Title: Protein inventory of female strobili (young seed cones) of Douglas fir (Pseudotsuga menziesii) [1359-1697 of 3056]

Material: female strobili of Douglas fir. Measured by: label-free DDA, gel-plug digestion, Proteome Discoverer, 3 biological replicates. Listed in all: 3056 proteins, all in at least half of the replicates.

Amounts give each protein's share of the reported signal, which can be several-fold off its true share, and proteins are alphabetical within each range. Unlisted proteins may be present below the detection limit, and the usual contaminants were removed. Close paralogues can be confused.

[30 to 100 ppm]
gene_or_accession	protein_name
PSME_00000033-RA	probable protein arginine N-methyltransferase 1
PSME_00000113-RA	pyridoxal biosynthesis protein PDX2
PSME_00000124-RA	CCR4-NOT transcription complex subunit 10-B-like
PSME_00000191-RA	probable receptor-like protein kinase At5g15080
PSME_00000198-RA	sorting nexin 1 isoform X1
PSME_00000547-RA	glycine cleavage system H protein 2, mitochondrial
PSME_00000549-RA	proline iminopeptidase
PSME_00000575-RA	anthranilate synthase alpha subunit 2, chloroplastic isoform X2
PSME_00000641-RA	Uncharacterized protein L484_007981
PSME_00000783-RA	uroporphyrinogen decarboxylase
PSME_00000833-RA	villin-4
PSME_00000876-RA	Hematological and neurological expressed 1-like protein
PSME_00000974-RA	signal recognition particle receptor subunit beta-like
PSME_00001071-RA	alcohol dehydrogenase 1
PSME_00001084-RA	probable serine/threonine-protein kinase At4g35230
PSME_00001162-RA	sucrose synthase 2
PSME_00001460-RA	ATP-dependent Clp protease proteolytic subunit 3, chloroplastic
PSME_00001495-RA	malate dehydrogenase, glyoxysomal
PSME_00001565-RA	probable phospholipid hydroperoxide glutathione peroxidase
PSME_00001805-RA	mitochondrial acidic protein MAM33-like
PSME_00001918-RA	serine/threonine-protein phosphatase 2A 65 kDa regulatory subunit A beta isoform
PSME_00002229-RA	60S ribosomal protein L13a-4
PSME_00002286-RA	tricyclene synthase EBOS, chloroplastic-like
PSME_00002373-RA	transcription elongation factor A protein 1-like
PSME_00002442-RA	dolichyl-diphosphooligosaccharide--protein glycosyltransferase 48 kDa subunit
PSME_00002622-RA	dnaJ homolog subfamily B member 4-like
PSME_00002804-RA	P-loop containing nucleoside triphosphate hydrolases superfamily protein isoform 2
PSME_00002982-RA	Uncharacterized protein L484_022390
PSME_00002992-RA	eukaryotic translation initiation factor 2 subunit beta isoform X1
PSME_00003185-RA	WPP domain-interacting protein 2
PSME_00003734-RA	aldo-keto reductase family 4 member C9
PSME_00003745-RA	L-gulonolactone oxidase
PSME_00003779-RA	protein SSUH2 homolog isoform X1
PSME_00003973-RA	ABC transporter F family member 3
PSME_00004028-RA	NAD(P)-binding rossmann-fold protein
PSME_00004141-RA	arginine--tRNA ligase, cytoplasmic
PSME_00004180-RA	probable 26S proteasome non-ATPase regulatory subunit 3
PSME_00004228-RA	ferredoxin-dependent glutamate synthase, chloroplastic isoform X1
PSME_00004401-RA	FRIGIDA-like protein 3
PSME_00004498-RA	coatomer subunit beta'-1-like isoform X1
PSME_00004503-RA	probable bifunctional methylthioribulose-1-phosphate dehydratase/enolase-phosphatase E1 1
PSME_00004521-RA	protein DCL, chloroplastic-like
PSME_00004672-RA	brefeldin A-inhibited guanine nucleotide-exchange protein 5 isoform X2
PSME_00004761-RA	salicylate carboxymethyltransferase
PSME_00004917-RA	probable acyl-activating enzyme 18, peroxisomal isoform X1
PSME_00005067-RA	target of Myb protein 1
PSME_00005109-RA	probable linoleate 9S-lipoxygenase 5
PSME_00005124-RA	hexokinase-2-like
PSME_00005308-RA	histone deacetylase HDT2-like
PSME_00005366-RA	gamma carbonic anhydrase 1, mitochondrial
PSME_00005399-RA	glutamine--tRNA ligase
PSME_00005401-RA	glutamine--tRNA ligase
PSME_00005413-RA	NPL4-like protein 1
PSME_00005427-RA	probable glycerophosphoryl diester phosphodiesterase 2
PSME_00005428-RA	glycerophosphodiester phosphodiesterase GDPDL6
PSME_00005643-RA	probable phospholipid hydroperoxide glutathione peroxidase
PSME_00005680-RA	ADP,ATP carrier protein 3, mitochondrial
PSME_00005757-RA	3-ketoacyl-CoA reductase 1 isoform 1
PSME_00005803-RA	chlorophyll a-b binding protein CP29.1, chloroplastic-like
PSME_00005876-RA	protein transport protein SEC31 homolog B
PSME_00005904-RA	GRF1-interacting factor 1-like isoform X1
PSME_00005937-RA	calnexin homolog
PSME_00006062-RA	116 kDa U5 small nuclear ribonucleoprotein component
PSME_00006102-RA	alpha-galactosidase isoform X3
PSME_00006155-RA	probable Xaa-Pro aminopeptidase P
PSME_00006195-RA	26S proteasome non-ATPase regulatory subunit 12 homolog A isoform X1
PSME_00006238-RA	glucose-1-phosphate adenylyltransferase large subunit 1
PSME_00006251-RA	26S proteasome regulatory subunit RPN13
PSME_00006539-RA	ran-binding protein 10 isoform X1
PSME_00006668-RA	nuclear pore complex protein NUP155
PSME_00006796-RA	U2 small nuclear ribonucleoprotein B''
PSME_00006859-RA	ubiquitin carboxyl-terminal hydrolase 13 isoform X1
PSME_00006860-RA	ubiquitin carboxyl-terminal hydrolase 13 isoform X1
PSME_00006942-RA	caffeoyl-CoA O-methyltransferase
PSME_00006943-RA	caffeoyl-CoA O-methyltransferase 1
PSME_00006946-RA	caffeoyl-CoA O-methyltransferase
PSME_00006978-RA	nucleolin
PSME_00007060-RA	
PSME_00007110-RA	probable LRR receptor-like serine/threonine-protein kinase At1g56140
PSME_00007173-RA	serine/threonine-protein phosphatase PP2A catalytic subunit
PSME_00007175-RA	14-3-3-like protein GF14 iota
PSME_00007503-RA	ADP-glucose pyrophosphorylase family protein
PSME_00007758-RA	subtilisin-like protease SBT5.3
PSME_00008017-RA	poly(rC)-binding protein 1 isoform X1
PSME_00008062-RA	actin-depolymerizing factor 7-like
PSME_00008307-RA	BAG family molecular chaperone regulator 4 isoform X1
PSME_00008316-RA	probable pectinesterase/pectinesterase inhibitor 51
PSME_00008345-RA	E3 ubiquitin-protein ligase RGLG2
PSME_00008439-RA	protein SLOW GREEN 1, chloroplastic
PSME_00008739-RA	not_annotated
PSME_00009109-RA	dynamin-related protein 3A-like
PSME_00009207-RA	endoplasmic reticulum-Golgi intermediate compartment protein 3
PSME_00009529-RA	general transcriptional corepressor ssn6 isoform X1
PSME_00009554-RA	protodermal factor 1-like
PSME_00009806-RA	zeaxanthin epoxidase, chloroplastic-like
PSME_00009835-RA	photosystem II 47 kDa protein (chloroplast)
PSME_00010362-RA	alpha-glucan water dikinase, chloroplastic
PSME_00010418-RA	Carbonic anhydrase 2, CA2 isoform 1
PSME_00010697-RA	flap endonuclease 1
PSME_00010733-RA	trans-cinnamate 4-monooxygenase
PSME_00010814-RA	DEAD-box ATP-dependent RNA helicase 20
PSME_00010872-RA	protease Do-like 9
PSME_00010876-RA	probable prolyl 4-hydroxylase 4
PSME_00011005-RA	importin beta-like SAD2
PSME_00011041-RA	
PSME_00011144-RA	putative fructokinase-5 isoform X2
PSME_00011165-RA	not_annotated
PSME_00011197-RA	ras GTPase-activating protein-binding protein 1-like
PSME_00011569-RA	ubiquitin thioesterase otubain-like
PSME_00011674-RA	haloacid dehalogenase-like hydrolase
PSME_00011762-RA	cation diffusion facilitator family transporter
PSME_00011781-RA	prolyl endopeptidase
PSME_00011872-RA	Fatty acid biosynthesis 1 isoform 1
PSME_00011959-RA	ER membrane protein complex subunit 4
PSME_00011997-RA	plastidial pyruvate kinase 2
PSME_00012232-RA	SH3 domain-containing protein isoform 3
PSME_00012288-RA	serine carboxypeptidase-like 42
PSME_00012515-RA	LOW QUALITY PROTEIN: alpha-glucan phosphorylase, H isozyme-like
PSME_00012516-RA	alpha-glucan phosphorylase, H isozyme-like
PSME_00012696-RA	heterogeneous nuclear ribonucleoprotein Q-like
PSME_00012872-RA	Copper ion binding isoform 1
PSME_00013075-RA	thioredoxin reductase NTRB-like
PSME_00013307-RA	translation initiation factor IF-2, chloroplastic-like
PSME_00013760-RA	chalcone synthase 1
PSME_00013809-RA	4-coumarate--CoA ligase-like 5
PSME_00013820-RA	DEAD-box ATP-dependent RNA helicase 7
PSME_00013967-RA	aspartic proteinase-like protein 2 isoform X1
PSME_00014571-RA	serine/threonine-protein phosphatase 5
PSME_00014875-RA	stress responsive A/B barrel domain protein
PSME_00014992-RA	NAD(P)-binding Rossmann-fold superfamily protein isoform 2, partial
PSME_00015181-RA	glutamate synthase 1
PSME_00015243-RA	ATP synthase CF1 epsilon chain (chloroplast)
PSME_00015517-RA	small heat shock protein, chloroplastic-like
PSME_00015525-RA	probable tRNA (guanine(26)-N(2))-dimethyltransferase 2
PSME_00015624-RA	probable inactive receptor kinase At5g58300
PSME_00015718-RA	3-isopropylmalate dehydrogenase 2, chloroplastic
PSME_00016260-RA	chaperone protein ClpB1
PSME_00016421-RA	L-ascorbate oxidase
PSME_00016590-RA	pantothenate kinase 2 isoform X1
PSME_00016703-RA	ran-binding protein 1 homolog b
PSME_00016739-RA	bifunctional protein FolD 2
PSME_00016743-RA	alpha-1,4 glucan phosphorylase L-2 isozyme, chloroplastic/amyloplastic
PSME_00016773-RA	transcription initiation factor IIB
PSME_00016862-RA	histone acetyltransferase HAC1
PSME_00017058-RA	Uncharacterized protein isoform 2
PSME_00017172-RA	probable aldo-keto reductase 1 isoform X3
PSME_00017396-RA	ureidoglycolate hydrolase, putative
PSME_00017412-RA	26S proteasome non-ATPase regulatory subunit 9 isoform X1
PSME_00017414-RA	peroxidase 41-like
PSME_00017665-RA	serine--glyoxylate aminotransferase
PSME_00018037-RA	Phosphoglycerate mutase family protein
PSME_00018097-RA	ankyrin repeat domain-containing protein 2
PSME_00018127-RA	4-hydroxy-tetrahydrodipicolinate synthase, chloroplastic-like
PSME_00018319-RA	peptidyl-prolyl cis-trans isomerase NIMA-interacting 4
PSME_00018509-RA	U3 small nucleolar RNA-associated protein 15 homolog
PSME_00018543-RA	2-isopropylmalate synthase 2, chloroplastic-like
PSME_00018749-RA	LOW QUALITY PROTEIN: GMP synthase
PSME_00019009-RA	LETM1 and EF-hand domain-containing protein 1, mitochondrial
PSME_00019161-RA	aspartic proteinase Asp1
PSME_00019162-RA	probable L-ascorbate peroxidase 6, chloroplastic isoform X1
PSME_00019285-RA	ribonucleoside-diphosphate reductase large subunit isoform X2
PSME_00019301-RA	DEAD-box ATP-dependent RNA helicase 8
PSME_00019362-RA	ubiquitin carboxyl-terminal hydrolase isozyme L3 isoform X1
PSME_00019371-RA	Gibberellin-regulated family protein, putative
PSME_00019500-RA	aspartic proteinase A1-like
PSME_00019974-RA	UBP1-associated protein 2C
PSME_00019987-RA	zinc finger protein GIS2
PSME_00020212-RA	guanylate-binding protein 5
PSME_00020277-RA	ATP synthase subunit O, mitochondrial-like
PSME_00020289-RA	uridine kinase-like protein 1, chloroplastic isoform X2
PSME_00020645-RA	protein TONNEAU 1a
PSME_00020934-RA	hydroxyacylglutathione hydrolase cytoplasmic
PSME_00021218-RA	glucan endo-1,3-beta-glucosidase 12
PSME_00021229-RA	anthocyanidin reductase
PSME_00021289-RA	phosphoenolpyruvate carboxylase 4
PSME_00021291-RA	phosphoenolpyruvate carboxylase 4-like
PSME_00021323-RA	probable fructokinase-1
PSME_00021393-RA	
PSME_00021405-RA	uridylyltransferase-related family protein
PSME_00021432-RA	
PSME_00021602-RA	17.1 kDa class II heat shock protein
PSME_00021747-RA	Defensin MtDef4.4
PSME_00022064-RA	cyprosin
PSME_00022275-RA	2-oxoglutarate (2OG) and Fe(II)-dependent oxygenase superfamily protei
PSME_00022629-RA	beta-hexosaminidase 2
PSME_00023262-RA	V-type proton ATPase subunit E
PSME_00023313-RA	copper chaperone for superoxide dismutase, chloroplastic isoform X1
PSME_00023616-RA	tubulin gamma-1 chain
PSME_00023779-RA	probable phospholipid hydroperoxide glutathione peroxidase
PSME_00024357-RA	protein arginine N-methyltransferase PRMT10
PSME_00024970-RA	calcium-dependent phosphotriesterase superfamily protein
PSME_00025034-RA	phosphoribosylamine--glycine ligase
PSME_00025197-RA	protein notum homolog
PSME_00025338-RA	threonine dehydratase biosynthetic, chloroplastic
PSME_00025796-RA	SEC1 family transport protein SLY1
PSME_00025958-RA	sucrose-phosphatase 2-like
PSME_00025971-RA	methionine aminopeptidase 1A
PSME_00026049-RA	not_annotated
PSME_00026180-RA	golgin subfamily A member 4 isoform X3
PSME_00026944-RA	zinc finger CCCH domain-containing protein 24
PSME_00027005-RA	transmembrane emp24 domain-containing protein p24delta3
PSME_00027010-RA	extensin-2 isoform X1
PSME_00027074-RA	glucan endo-1,3-beta-glucosidase 8-like
PSME_00027173-RA	
PSME_00027427-RA	protein MATERNALLY EXPRESSED GENE 5-like
PSME_00027428-RA	
PSME_00027596-RA	chlorophyll a-b binding protein 8, chloroplastic
PSME_00027789-RA	syntaxin-132
PSME_00027907-RA	elongation factor P-like
PSME_00027914-RA	arogenate dehydratase/prephenate dehydratase 1, chloroplastic-like isoform X5
PSME_00028046-RA	NADH dehydrogenase
PSME_00028350-RA	protein TIC 100
PSME_00028527-RA	lysosomal Pro-X carboxypeptidase isoform X1
PSME_00028627-RA	probable xyloglucan endotransglucosylase/hydrolase protein B
PSME_00028689-RA	TIP41-like protein isoform X1
PSME_00029160-RA	eukaryotic translation initiation factor 1A
PSME_00029325-RA	strictosidine synthase 1-like
PSME_00029358-RA	1-deoxy-D-xylulose 5-phosphate reductoisomerase, chloroplastic
PSME_00029503-RA	tRNA (cytosine(34)-C(5))-methyltransferase
PSME_00029871-RA	28 kDa ribonucleoprotein, chloroplastic-like
PSME_00030152-RA	beta-glucosidase 12-like
PSME_00030153-RA	lysosomal beta glucosidase-like
PSME_00030563-RA	organellar oligopeptidase A
PSME_00030740-RA	D-isomer specific 2-hydroxyacid dehydrogenase family protein isoform 2
PSME_00030932-RA	probable serine/threonine-protein kinase At5g41260
PSME_00030936-RA	Cellulase protein
PSME_00031000-RA	chalcone synthase 1
PSME_00031252-RA	hypersensitive-induced response protein 1
PSME_00031388-RA	probable prolyl 4-hydroxylase 3
PSME_00031431-RA	U3 small nucleolar RNA-associated protein 18 homolog
PSME_00031808-RA	Uncharacterized protein isoform 1
PSME_00032139-RA	monocopper oxidase-like protein SKU5
PSME_00032339-RA	LOW QUALITY PROTEIN: lysine-specific histone demethylase 1 homolog 3
PSME_00032391-RA	exocyst complex component SEC10
PSME_00032525-RA	probable histone-arginine methyltransferase 1.3
PSME_00032897-RA	aldose 1-epimerase-like
PSME_00032929-RA	cytosolic Fe-S cluster assembly factor NBP35
PSME_00032969-RA	GEM-like 1
PSME_00033304-RA	60S ribosomal protein L35-like
PSME_00033403-RA	grpE protein homolog, mitochondrial isoform X1
PSME_00033524-RA	L-type lectin-domain containing receptor kinase IV.4-like
PSME_00033648-RA	small nuclear ribonucleoprotein E isoform X1
PSME_00034140-RA	probable polygalacturonase isoform X2
PSME_00034191-RA	peroxidase 4-like
PSME_00034343-RA	core histone H2A/H2B/H3/H4
PSME_00034449-RA	G2484-1 protein, putative isoform 1
PSME_00034714-RA	DEAD-box ATP-dependent RNA helicase 2
PSME_00034936-RA	protein TRIGALACTOSYLDIACYLGLYCEROL 2, chloroplastic-like isoform X1
PSME_00034983-RA	probable protein kinase At2g41970
PSME_00035173-RA	protein TIC 62, chloroplastic
PSME_00035325-RA	subtilisin-like protease
PSME_00035376-RA	microtubule-associated protein RP/EB family member 1B-like
PSME_00035382-RA	ATP-dependent zinc metalloprotease FTSH 5, mitochondrial
PSME_00035525-RA	EH domain-containing protein 1-like isoform X2
PSME_00035569-RA	peroxisomal membrane protein PEX14-like isoform X3
PSME_00035590-RA	PTI1-like tyrosine-protein kinase 1 isoform X1
PSME_00035785-RA	PHD finger protein ALFIN-LIKE 4
PSME_00036015-RA	tyrosine--tRNA ligase, cytoplasmic isoform X2
PSME_00036403-RA	long chain acyl-CoA synthetase 9, chloroplastic-like
PSME_00036722-RA	probable linoleate 9S-lipoxygenase 5
PSME_00036920-RA	nucleolar protein 56-like
PSME_00037317-RA	Uncharacterized protein TCM_006229
PSME_00037375-RA	glucan endo-1,3-beta-glucosidase-like
PSME_00037499-RA	37S ribosomal protein S9, mitochondrial
PSME_00037866-RA	adipocyte plasma membrane-associated protein-like
PSME_00037888-RA	fibrous sheath CABYR-binding protein-like isoform X2
PSME_00037911-RA	Xylem bark cysteine peptidase 3 isoform 1
PSME_00038197-RA	gamma-D-glutamyl-meso-diaminopimelate peptidase
PSME_00038357-RA	peroxidase 55-like
PSME_00038428-RA	chloride conductance regulatory protein ICln
PSME_00038635-RA	TOM1-like protein 2
PSME_00038764-RA	uncharacterized acetyltransferase At3g50280-like
PSME_00039258-RA	expansin-like protein precursor
PSME_00039505-RA	xylulose kinase-like isoform X3
PSME_00039708-RA	
PSME_00039787-RA	not_annotated
PSME_00039818-RA	stress-related protein-like
PSME_00040089-RA	neutral alpha-glucosidase C-like
PSME_00040454-RA	polyadenylation and cleavage factor homolog 4 isoform X3
PSME_00040532-RA	IAP-like protein 1 isoform 5
PSME_00040755-RA	glyceraldehyde-3-phosphate dehydrogenase B, chloroplastic-like
PSME_00040829-RA	probable polygalacturonase
PSME_00041882-RA	probable histone H2B.3
PSME_00041914-RA	glycine--tRNA ligase 1, mitochondrial-like
PSME_00041931-RA	heterogeneous nuclear ribonucleoprotein U-like protein 1 isoform X1
PSME_00042189-RA	ras-related protein RABH1e-like
PSME_00042204-RA	ubiquitin-conjugating enzyme E2 4
PSME_00042465-RA	uninformative
PSME_00043523-RA	DCD domain protein, putative isoform 2
PSME_00043969-RA	pectinesterase-like
PSME_00044018-RA	RNA and export factor-binding protein 2
PSME_00044581-RA	grpE protein homolog, mitochondrial-like isoform X2
PSME_00044587-RA	tetratricopeptide repeat protein 1
PSME_00044840-RA	extensin-2 isoform X1
PSME_00044951-RA	MLP-like protein 423
PSME_00045612-RA	ABC transporter F family member 4-like
PSME_00045635-RA	40S ribosomal protein S18
PSME_00045686-RA	lon protease homolog, mitochondrial-like, partial
PSME_00045857-RA	ornithine carbamoyltransferase, chloroplastic
PSME_00046196-RA	ADP,ATP carrier protein 2, chloroplastic
PSME_00046418-RA	Zinc-binding dehydrogenase family protein isoform 1
PSME_00046546-RA	geranylgeranyl diphosphate reductase, chloroplastic
PSME_00046694-RA	Rubredoxin-like superfamily protein
PSME_00047154-RA	not_annotated
PSME_00047213-RA	cell division cycle protein 48 homolog
PSME_00047444-RA	aminoacyl tRNA synthase complex-interacting multifunctional protein 1
PSME_00047468-RA	probable nucleoredoxin 1
PSME_00047503-RA	2-methylene-furan-3-one reductase-like
PSME_00047569-RA	glucan endo-1,3-beta-glucosidase-like
PSME_00047800-RA	Nucleolar RNA-binding Nop10p family protein
PSME_00047911-RA	calmodulin
PSME_00048085-RA	acetylglutamate kinase, chloroplastic isoform X3
PSME_00048225-RA	non-specific lipid-transfer protein-like
PSME_00048526-RA	ubiquitin-fold modifier-conjugating enzyme 1
PSME_00048577-RA	Xyloglucan endotransglucosylase/hydrolase protein A precursor, putative
PSME_00048762-RA	beta-amylase 1, chloroplastic
PSME_00049036-RA	probable methyltransferase PMT3
PSME_00049267-RA	allene oxide synthase, chloroplastic-like
PSME_00049627-RA	AP-4 complex subunit epsilon isoform X1
PSME_00049674-RA	alkaline/neutral invertase CINV2-like
PSME_00049807-RA	photosystem I reaction center subunit N, chloroplastic-like
PSME_00050055-RA	probable NAD(P)H dehydrogenase (quinone) FQR1-like 1
PSME_00050248-RA	Sar1-family small GTPase
PSME_00050341-RA	photosystem I reaction center subunit VI, chloroplastic
PSME_00050511-RA	eukaryotic translation initiation factor 3 subunit C
PSME_00051235-RA	2-methyl-6-phytyl-1,4-hydroquinone methyltransferase, chloroplastic-like
PSME_00051512-RA	coatomer subunit alpha-1
PSME_00051936-RA	IAA-amino acid hydrolase ILR1-like 6
PSME_00052009-RA	truncated FRIGIDA-like protein 1
PSME_00052990-RA	mitochondrial import receptor subunit TOM20-like
PSME_00053002-RA	not_annotated
PSME_00053056-RA	neurofilament heavy polypeptide-like
PSME_00053185-RA	uncharacterized oxidoreductase At4g09670
PSME_00053409-RA	
PSME_00055970-RA	beta-amylase 1, chloroplastic
PSME_00056101-RA	mitochondrial import inner membrane translocase subunit TIM17-2-like
PSME_00056511-RA	aspartic proteinase nepenthesin-1-like
PSME_00056531-RA	probable acetyltransferase NATA1-like
PSME_00056544-RA	dirigent protein 22-like